== gatA, Glutamyl-tRNA(Gln) amidotransferase subunit A in Methanococcus maripaludis ==

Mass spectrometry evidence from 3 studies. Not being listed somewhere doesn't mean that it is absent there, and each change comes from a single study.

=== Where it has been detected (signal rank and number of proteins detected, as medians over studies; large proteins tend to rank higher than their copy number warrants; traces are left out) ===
- cultured cells  no. 310 of 730 (3 studies, 280 to 320)
- cultured cells (Methanococcus maripaludis with Desulfovibrio vulgaris)  no. 1200 of 3000 (1 study)

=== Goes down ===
- syntrophic coculture of Methanococcus maripaludis and Desulfovibrio vulgaris; HR2 coculture sample 1000 vs ancestral coculture: 1.9-fold (n=5)